# Equus caballus PEX14 – peroxisomal biogenesis factor 14

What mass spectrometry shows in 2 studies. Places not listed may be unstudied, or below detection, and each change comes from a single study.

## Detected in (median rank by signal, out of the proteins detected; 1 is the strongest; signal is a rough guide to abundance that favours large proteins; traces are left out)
  left ventricle: rank 2500 of 4500 (1 study)
  superficial digital flexor tendon: rank 2500 of 4600 (1 study)
  right ventricle: rank 2600 of 4600 (1 study)
  right atrium: rank 2900 of 4800 (1 study)
  left atrium: rank 2900 of 4500 (1 study)